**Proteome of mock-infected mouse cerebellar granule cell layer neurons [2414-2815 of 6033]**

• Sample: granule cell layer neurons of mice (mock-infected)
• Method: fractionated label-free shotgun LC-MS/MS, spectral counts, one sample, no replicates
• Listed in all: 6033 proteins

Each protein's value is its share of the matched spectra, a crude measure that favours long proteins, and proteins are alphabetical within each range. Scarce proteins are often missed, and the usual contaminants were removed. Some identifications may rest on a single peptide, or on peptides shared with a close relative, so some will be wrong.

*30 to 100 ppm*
• Abi1, Abl interactor 1
• Abl2, Tyrosine-protein kinase ABL2
• Acsbg1, Long-chain-fatty-acid--CoA ligase ACSBG1
• Adarb1, Double-stranded RNA-specific editase 1
• Agap3, Arf-GAP with GTPase, ANK repeat and PH domain-containing protein 3
• Agpat1, 1-acyl-sn-glycerol-3-phosphate acyltransferase alpha
• Agtpbp1, Cytosolic carboxypeptidase 1
• Aimp2, Aminoacyl tRNA synthase complex-interacting multifunctional protein 2
• Aip, AH receptor-interacting protein
• Akap10, A-kinase anchor protein 10, mitochondrial
• Akr1e2, 1,5-anhydro-D-fructose reductase
• Ankrd28, Serine/threonine-protein phosphatase 6 regulatory ankyrin repeat subunit A
• Ap3b1, AP-3 complex subunit beta-1
• Apaf1, Apoptotic protease-activating factor 1
• Apip, Methylthioribulose-1-phosphate dehydratase
• Aqp4, Aquaporin-4
• Arf6, ADP-ribosylation factor 6
• Arhgap5, Rho GTPase-activating protein 5
• Arhgef1, Rho guanine nucleotide exchange factor 1
• Arih1, E3 ubiquitin-protein ligase ARIH1
• Arl1, ADP-ribosylation factor-like protein 1
• Armcx3, Armadillo repeat-containing X-linked protein 3
• Arnt2, Aryl hydrocarbon receptor nuclear translocator 2
• Arpc5l, Actin-related protein 2/3 complex subunit 5-like protein
• Arvcf, Splicing regulator ARVCF
• Asah1, Acid ceramidase
• Ash2l, Set1/Ash2 histone methyltransferase complex subunit ASH2
• Atf2, Cyclic AMP-dependent transcription factor ATF-2
• Atg16l1, Autophagy-related protein 16-1
• Atg3, Ubiquitin-like-conjugating enzyme ATG3
• Atp6ap2, Renin receptor
• Atp6v1g2, V-type proton ATPase subunit G 2
• Atrn, Attractin
• Auh, Methylglutaconyl-CoA hydratase, mitochondrial
• Bacc1, BPTF-associated chromatin complex component 1
• Bag1, BAG family molecular chaperone regulator 1
• Bcat1, Branched-chain-amino-acid aminotransferase, cytosolic
• Bckdhb, 2-oxoisovalerate dehydrogenase subunit beta, mitochondrial
• Bmp1, Bone morphogenetic protein 1
• Bola1, BolA-like protein 1
• Bop1, Ribosome biogenesis protein BOP1
• Bphl, Serine hydrolase BPHL
• Brap, BRCA1-associated protein
• Brsk1, Serine/threonine-protein kinase BRSK1
• Brsk2, Serine/threonine-protein kinase BRSK2
• C2cd5, C2 domain-containing protein 5
• Cacnb1, Voltage-dependent L-type calcium channel subunit beta-1
• Carm1, Histone-arginine methyltransferase CARM1
• Cc2d1a, Coiled-coil and C2 domain-containing protein 1A
• Ccz1, Vacuolar fusion protein CCZ1 homolog
• Cdk19/Cdk8, Cyclin-dependent kinase 19
• Cdk9, Cyclin-dependent kinase 9
• Cfdp1, Craniofacial development protein 1
• Cggbp1, CGG triplet repeat-binding protein 1
• Chmp4b, Charged multivesicular body protein 4b
• Chmp7, Charged multivesicular body protein 7
• Clasrp, CLK4-associating serine/arginine rich protein
• Clcn6, H(+)/Cl(-) exchange transporter 6
• Clvs1/Clvs2, Clavesin-1
• Cnot3, CCR4-NOT transcription complex subunit 3
• Cnpy4, Protein canopy homolog 4
• Cog2, Conserved oligomeric Golgi complex subunit 2
• Cog3, Conserved oligomeric Golgi complex subunit 3
• Cops7a, COP9 signalosome complex subunit 7a
• Cracd, Capping protein-inhibiting regulator of actin dynamics
• Crot, Peroxisomal carnitine O-octanoyltransferase
• Ctif, CBP80/20-dependent translation initiation factor
• Ctps2, CTP synthase 2
• Ctr9, RNA polymerase-associated protein CTR9 homolog
• Cxxc1, CXXC-type zinc finger protein 1
• Cyct, Cytochrome c, testis-specific
• Dbr1, Lariat debranching enzyme
• Dcaf5, DDB1- and CUL4-associated factor 5
• Dcun1d1, DCN1-like protein 1
• Dgkz, Diacylglycerol kinase zeta
• Dhfr, Dihydrofolate reductase
• Dhrs13, Dehydrogenase/reductase SDR family member 13
• Dhrs4, Dehydrogenase/reductase SDR family member 4
• Dhx8, ATP-dependent RNA helicase DHX8
• Dmap1, DNA methyltransferase 1-associated protein 1
• Dnaja3, DnaJ homolog subfamily A member 3, mitochondrial
• Dnajb12, DnaJ homolog subfamily B member 12
• Dnajc2, DnaJ homolog subfamily C member 2
• Dner, Delta and Notch-like epidermal growth factor-related receptor
• Dock9, Dedicator of cytokinesis protein 9
• Dpp8, Dipeptidyl peptidase 8
• Dr1, Protein Dr1
• Edf1, Endothelial differentiation-related factor 1
• Edil3, EGF-like repeat and discoidin I-like domain-containing protein 3
• Eefsec, Selenocysteine-specific elongation factor
• Efhd2, EF-hand domain-containing protein D2
• Ehmt2, Histone-lysine N-methyltransferase EHMT2
• Eif1b, Eukaryotic translation initiation factor 1b
• Eif2b2, Translation initiation factor eIF2B subunit beta
• Emc3, ER membrane protein complex subunit 3
• Endod1, Endonuclease domain-containing 1 protein
• Ephb1, Ephrin type-B receptor 1
• Ergic1, Endoplasmic reticulum-Golgi intermediate compartment protein 1
• Erlec1, Endoplasmic reticulum lectin 1
• Esyt1, Extended synaptotagmin-1
• Ethe1, Persulfide dioxygenase ETHE1, mitochondrial
• Exosc8, Exosome complex component RRP43
• Fam114a2, Protein FAM114A2
• Fam136a, Protein FAM136A
• Fbll1, RNA 2'-O-methyltransferase FBLL1
• Fhl1, Four and a half LIM domains protein 1
• Fkbp10, Peptidyl-prolyl cis-trans isomerase FKBP10
• Flywch1, FLYWCH-type zinc finger-containing protein 1
• Fnta, Protein farnesyltransferase/geranylgeranyltransferase type-1 subunit alpha
• Frg1, Protein FRG1
• Fry, Protein furry homolog
• Galk1, Galactokinase
• Gfus, GDP-L-fucose synthase
• Ggt7, Glutathione hydrolase 7
• Glce, D-glucuronyl C5-epimerase
• Gnl3, Guanine nucleotide-binding protein-like 3
• Gns, N-acetylglucosamine-6-sulfatase
• Golga1, Golgin subfamily A member 1
• Grik2, Glutamate receptor ionotropic, kainate 2
• Grin1, Glutamate receptor ionotropic, NMDA 1
• Grm1, Metabotropic glutamate receptor 1
• Grm5, Metabotropic glutamate receptor 5
• Gss, Glutathione synthetase
• Gtf3c5, General transcription factor 3C polypeptide 5
• H2bc21/H2bu2/H2bc26, Histone H2B type 2-E
• Hacd3, Very-long-chain (3R)-3-hydroxyacyl-CoA dehydratase 3
• Hars2, Histidine--tRNA ligase, mitochondrial
• Hat1, Histone acetyltransferase type B catalytic subunit
• Herc4, Probable E3 ubiquitin-protein ligase HERC4
• Hid1, Protein HID1
• Hmg20a, High mobility group protein 20A
• Homer2, Homer protein homolog 2
• Hpcal1, Hippocalcin-like protein 1
• Hpf1, Histone PARylation factor 1
• Hsdl1, Inactive hydroxysteroid dehydrogenase-like protein 1
• Hspa13, Heat shock 70 kDa protein 13
• Hspbp1, Hsp70-binding protein 1
• Iglon5, IgLON family member 5
• Igsf21, Immunoglobulin superfamily member 21
• Ikbkb, Inhibitor of nuclear factor kappa-B kinase subunit beta
• Ilk, Scaffold protein ILK
• Inpp5f, Phosphatidylinositide phosphatase SAC2
• Ints10, Integrator complex subunit 10
• Ints14, Integrator complex subunit 14
• Ints2, Integrator complex subunit 2
• Irgq, Immunity-related GTPase family Q protein
• Itgav, Integrin alpha-V
• Itm2b, Integral membrane protein 2B
• Jpt1, Jupiter microtubule associated homolog 1
• Katnb1, Katanin p80 WD40 repeat-containing subunit B1
• Kcnd3, A-type voltage-gated potassium channel KCND3
• Kiaa0513, Uncharacterized protein KIAA0513
• Kifap3, Kinesin-associated protein 3
• Kifc1, Kinesin-like protein KIFC1
• Kmt2d, Histone-lysine N-methyltransferase 2D
• Lamc1, Laminin subunit gamma-1
• Lamtor1, Ragulator complex protein LAMTOR1
• Lamtor2, Ragulator complex protein LAMTOR2
• Lancl1, Glutathione S-transferase LANCL1
• Larp1, La-related protein 1
• Lars2, Probable leucine--tRNA ligase, mitochondrial
• Limch1, LIM and calponin homology domains-containing protein 1
• Lrsam1, E3 ubiquitin-protein ligase LRSAM1
• Lxn, Latexin
• Lyar, Cell growth-regulating nucleolar protein
• Lypla1, Acyl-protein thioesterase 1
• Lztfl1, Leucine zipper transcription factor-like protein 1
• Lzts1, Leucine zipper putative tumor suppressor 1
• Magi1, Membrane-associated guanylate kinase, WW and PDZ domain-containing protein 1
• Man2c1, Alpha-mannosidase 2C1
• Map1lc3a, Microtubule-associated protein 1 light chain 3 alpha
• Map3k4, Mitogen-activated protein kinase kinase kinase 4
• Map4k5, Mitogen-activated protein kinase kinase kinase kinase 5
• Mbp, Myelin basic protein
• Mcmbp, Mini-chromosome maintenance complex-binding protein
• Mcu, Calcium uniporter protein, mitochondrial
• Mdc1, Mediator of DNA damage checkpoint protein 1
• Med1, Mediator of RNA polymerase II transcription subunit 1
• Mepce, 7SK snRNA methylphosphate capping enzyme
• Mettl3, N(6)-adenosine-methyltransferase catalytic subunit METTL3
• Micu1, Calcium uptake protein 1, mitochondrial
• Minpp1, Multiple inositol polyphosphate phosphatase 1
• Mios, GATOR2 complex protein MIOS
• Mipep, Mitochondrial intermediate peptidase
• Mlf2, Myeloid leukemia factor 2
• Morf4l1, Mortality factor 4-like protein 1
• Mri1, Methylthioribose-1-phosphate isomerase
• Mrpl1, Large ribosomal subunit protein uL1m
• Mrpl28, Large ribosomal subunit protein bL28m
• Mrps22, Small ribosomal subunit protein mS22
• Mrps28, Small ribosomal subunit protein bS1m
• Mrps30, Large ribosomal subunit protein mL65
• Mrps31, Small ribosomal subunit protein mS31
• Mrps7, Small ribosomal subunit protein uS7m
• Mtch1, Mitochondrial carrier homolog 1
• Mtfr1l, Mitochondrial fission regulator 1-like
• Mtss2, Protein MTSS 2
• Mtx2, Metaxin-2
• Mvk, Mevalonate kinase
• Myo9b, Unconventional myosin-IXb
• Naa10/Naa11, N-alpha-acetyltransferase 10
• Ncbp3, Nuclear cap-binding protein subunit 3
• Nck2, Cytoplasmic protein NCK2
• Ndufa11, NADH dehydrogenase [ubiquinone] 1 alpha subcomplex subunit 11
• Ndufa6, NADH dehydrogenase [ubiquinone] 1 alpha subcomplex subunit 6
• Ndufb4, NADH dehydrogenase [ubiquinone] 1 beta subcomplex subunit 4
• Ndufb5, NADH dehydrogenase [ubiquinone] 1 beta subcomplex subunit 5, mitochondrial
• Ndufs5, NADH dehydrogenase [ubiquinone] iron-sulfur protein 5
• Nelfb, Negative elongation factor B
• Nemf, Ribosome quality control complex subunit NEMF
• Nfasc, Neurofascin
• Nhlrc2, NHL repeat-containing protein 2
• Nif3l1, NIF3-like protein 1
• Nmnat1, Nicotinamide/nicotinic acid mononucleotide adenylyltransferase 1
• Nop2, 28S rRNA (cytosine-C(5))-methyltransferase
• Nras, GTPase NRas
• Nrbp2, Nuclear receptor-binding protein 2
• Nt5c2, Cytosolic purine 5'-nucleotidase
• Nucks1, Nuclear ubiquitous casein and cyclin-dependent kinase substrate 1
• Nudcd2, NudC domain-containing protein 2
• Nudcd3, NudC domain-containing protein 3
• Nufip2, FMR1-interacting protein NUFIP2
• Nup54, Nuclear pore complex protein Nup54
• Odr4, Protein odr-4 homolog
• Oplah, 5-oxoprolinase
• Osbpl11, Oxysterol-binding protein-related protein 11
• Osbpl6, Oxysterol-binding protein-related protein 6
• Osbpl9, Oxysterol-binding protein-related protein 9
• P4ha1, Prolyl 4-hydroxylase subunit alpha-1
• Pag1, Phosphoprotein associated with glycosphingolipid-enriched microdomains 1
• Pak1ip1, p21-activated protein kinase-interacting protein 1
• Pcbp4, Poly(rC)-binding protein 4
• Pcp4, Calmodulin regulator protein PCP4
• Pdcd11, Protein RRP5 homolog
• Pdcl, Phosducin-like protein
• Pde1b, Dual specificity calcium/calmodulin-dependent 3',5'-cyclic nucleotide phosphodiesterase 1B
• Pde1c, Dual specificity calcium/calmodulin-dependent 3',5'-cyclic nucleotide phosphodiesterase 1C
• Pef1, Peflin
• Pelo, Protein pelota homolog
• Pes1, Pescadillo homolog
• Pfdn1, Prefoldin subunit 1
• Pgap1, GPI inositol-deacylase
• Phf14, PHD finger protein 14
• Phf5a, PHD finger-like domain-containing protein 5A
• Phyhip, Phytanoyl-CoA hydroxylase-interacting protein
• Pigs, GPI-anchor transamidase component PIGS
• Pik3r4, Phosphoinositide 3-kinase regulatory subunit 4
• Pin1, Peptidyl-prolyl cis-trans isomerase NIMA-interacting 1
• Pin4, Peptidyl-prolyl cis-trans isomerase NIMA-interacting 4
• Pkp4, Plakophilin-4
• Plcl2, Inactive phospholipase C-like protein 2
• Plin3, Perilipin-3
• Plxna2, Plexin-A2
• Pmvk, Phosphomevalonate kinase
• Pnpt1, Polyribonucleotide nucleotidyltransferase 1, mitochondrial
• Pold1, DNA polymerase delta catalytic subunit
• Polr2e, DNA-directed RNA polymerases I, II, and III subunit RPABC1
• Pom121, Nuclear envelope pore membrane protein POM 121
• Ppm1e, Protein phosphatase 1E
• Ppp1r10, Serine/threonine-protein phosphatase 1 regulatory subunit 10
• Ppp1r12c, Protein phosphatase 1 regulatory subunit 12C
• Ppp1r14c, Protein phosphatase 1 regulatory subunit 14C
• Ppp2r2d, Serine/threonine-protein phosphatase 2A 55 kDa regulatory subunit B delta isoform
• Ppp6r1, Serine/threonine-protein phosphatase 6 regulatory subunit 1
• Prkaa1, 5'-AMP-activated protein kinase catalytic subunit alpha-1
• Prkra, Interferon-inducible double-stranded RNA-dependent protein kinase activator A
• Prrc1, Protein PRRC1
• Prrc2b, Protein PRRC2B
• Pten, Phosphatidylinositol 3,4,5-trisphosphate 3-phosphatase and dual-specificity protein phosphatase PTEN
• Ptgfrn, Prostaglandin F2 receptor negative regulator
• Ptgr2, Prostaglandin reductase 2
• Ptk2, Focal adhesion kinase 1
• Ptma, Prothymosin alpha
• Ptpn1, Tyrosine-protein phosphatase non-receptor type 1
• Ptpn2, Tyrosine-protein phosphatase non-receptor type 2
• Ptpn9, Tyrosine-protein phosphatase non-receptor type 9
• Ptpra, Receptor-type tyrosine-protein phosphatase alpha
• Pum2, Pumilio homolog 2
• Purg, Purine-rich element-binding protein gamma
• Rab11b, Ras-related protein Rab-11B
• Rab23, Ras-related protein Rab-23
• Rab3gap1, Rab3 GTPase-activating protein catalytic subunit
• Rab3gap2, Rab3 GTPase-activating protein non-catalytic subunit
• Rab4b, Ras-related protein Rab-4B
• Rab8a, Ras-related protein Rab-8A
• Ranbp9, Ran-binding protein 9
• Rap1gap2, Rap1 GTPase-activating protein 2
• Rbfox2, RNA binding protein fox-1 homolog 2
• Rbm19, Probable RNA-binding protein 19
• Rbm27, RNA-binding protein 27
• Rbm4, RNA-binding protein 4
• Rbm5, RNA-binding protein 5
• Rbsn, Rabenosyn-5
• Rcor2, REST corepressor 2
• Rdh11, Retinol dehydrogenase 11
• Reep5, Receptor expression-enhancing protein 5
• Rgs17, Regulator of G-protein signaling 17
• Rheb, GTP-binding protein Rheb
• Ring1/Rnf2, E3 ubiquitin-protein ligase RING1
• Ripor1, Rho family-interacting cell polarization regulator 1
• Rnaseh2a, Ribonuclease H2 subunit A
• Rnf14, E3 ubiquitin-protein ligase RNF14
• Rnf2, E3 ubiquitin-protein ligase RING2
• Robo2, Roundabout homolog 2
• Rpa2, Replication protein A 32 kDa subunit
• Rpl34, Large ribosomal subunit protein eL34
• Rpl35a, Large ribosomal subunit protein eL33
• Rpl36a, Large ribosomal subunit protein eL42
• Rraga, Ras-related GTP-binding protein A
• S100a11, Protein S100-A11
• Safb2, Scaffold attachment factor B2
• Scarb2, Lysosome membrane protein 2
• Sde2, Splicing regulator SDE2
• Sdf2, Stromal cell-derived factor 2
• Selenof, Selenoprotein F
• Selenoh, Selenoprotein H
• Senp3, Sentrin-specific protease 3
• Serpinb6, Serpin B6
• Sf3b5, Splicing factor 3B subunit 5
• Sh3glb2, Endophilin-B2
• Sh3pxd2b, SH3 and PX domain-containing protein 2B
• Shprh, E3 ubiquitin-protein ligase SHPRH
• Sipa1l2, Signal-induced proliferation-associated 1-like protein 2
• Smap2, Stromal membrane-associated protein 2
• Smarcd2, SWI/SNF-related matrix-associated actin-dependent regulator of chromatin subfamily D member 2
• Smc5, Structural maintenance of chromosomes protein 5
• Smpd1, Sphingomyelin phosphodiesterase
• Smpd2, Sphingomyelin phosphodiesterase 2
• Snta1, Alpha-1-syntrophin
• Snx15, Sorting nexin-15
• Snx4, Sorting nexin-4
• Sorbs2, Sorbin and SH3 domain-containing protein 2
• Sorl1, Sortilin-related receptor
• Spag7, Sperm-associated antigen 7
• Specc1, Cytospin-B
• Srp19, Signal recognition particle 19 kDa protein
• Srsf9, Serine/arginine-rich splicing factor 9
• Stambp, STAM-binding protein
• Stk39, STE20/SPS1-related proline-alanine-rich protein kinase
• Stn1, CST complex subunit STN1
• Stx16, Syntaxin-16
• Suz12, Polycomb protein Suz12
• Sv2b, Synaptic vesicle glycoprotein 2B
• Tab1, TGF-beta-activated kinase 1 and MAP3K7-binding protein 1
• Taf6, Transcription initiation factor TFIID subunit 6
• Tanc2, Protein TANC2
• Tasor, Protein TASOR
• Tbc1d15, TBC1 domain family member 15
• Tbc1d24, TBC1 domain family member 24
• Tbc1d5, TBC1 domain family member 5
• Tbl2, Transducin beta-like protein 2
• Tcf20, Transcription factor 20
• Tcf25, Ribosome quality control complex subunit TCF25
• Tdg, G/T mismatch-specific thymine DNA glycosylase
• Thumpd3, tRNA (guanine(6)-N(2))-methyltransferase THUMP3
• Timm29, Mitochondrial import inner membrane translocase subunit Tim29
• Tle3, Transducin-like enhancer protein 3
• Tmem132a, Transmembrane protein 132A
• Tmem209, Transmembrane protein 209
• Tmf1, TATA element modulatory factor
• Tmod3, Tropomodulin-3
• Tmx3, Protein disulfide-isomerase TMX3
• Tnrc6b, Trinucleotide repeat-containing gene 6B protein
• Tns3, Tensin-3
• Toe1, Target of EGR1 protein 1
• Tomm22, Mitochondrial import receptor subunit TOM22 homolog
• Trappc11, Trafficking protein particle complex subunit 11
• Trim67, Tripartite motif-containing protein 67
• Trmt1, tRNA (guanine(26)-N(2))-dimethyltransferase
• Trmt5, tRNA (guanine(37)-N(1))-methyltransferase
• Tsc1, Hamartin
• Tut7, Terminal uridylyltransferase 7
• Ubap2, Ubiquitin-associated protein 2
• Ube2k, Ubiquitin-conjugating enzyme E2 K
• Ubl4a, Ubiquitin-like protein 4A
• Ubl7, Ubiquitin-like protein 7
• Ubr1, E3 ubiquitin-protein ligase UBR1
• Ubr7, Putative E3 ubiquitin-protein ligase UBR7
• Ubxn7, UBX domain-containing protein 7
• Ufd1, Ubiquitin recognition factor in ER-associated degradation protein 1
• Ufl1, E3 UFM1-protein ligase 1
• Urod, Uroporphyrinogen decarboxylase
• Usp34, Ubiquitin carboxyl-terminal hydrolase 34
• Vasp, Vasodilator-stimulated phosphoprotein
• Vipas39, Spermatogenesis-defective protein 39 homolog
• Vps26a, Vacuolar protein sorting-associated protein 26A
• Vps33a, Vacuolar protein sorting-associated protein 33A
• Wasl, Actin nucleation-promoting factor WASL
• Wdr12, Ribosome biogenesis protein WDR12
• Wdr26, WD repeat-containing protein 26
• Wdr41, WD repeat-containing protein 41
• Wdr44, WD repeat-containing protein 44
• Wdr81, WD repeat-containing protein 81
• Xpnpep3, Xaa-Pro aminopeptidase 3
• Ythdc2, 3'-5' RNA helicase YTHDC2
• Ythdf3, YTH domain-containing family protein 3
• Zfp37, Zinc finger protein 37
• Zfyve1, Zinc finger FYVE domain-containing protein 1
• Znf148, Zinc finger protein 148
• Znf687, Zinc finger protein 687
• Zpr1, Zinc finger protein ZPR1
• Zranb2, Zinc finger Ran-binding domain-containing protein 2